# Chlorocebus sabaeus DDX52 – DExD-box helicase 52

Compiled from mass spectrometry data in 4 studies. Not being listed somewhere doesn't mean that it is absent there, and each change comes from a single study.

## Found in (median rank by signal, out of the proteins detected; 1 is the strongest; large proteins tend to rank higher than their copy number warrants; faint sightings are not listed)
COS-7 cells | #1900 of 7900 (1 study)
Vero E6 cells | #2300 of 5100 (2 studies, 1700 to 2900)
Vero E6 cells (Chlorocebus sabaeus with Severe acute respiratory syndrome coronavirus 2) | #2400 of 4400 (3 studies, 640 to 2900)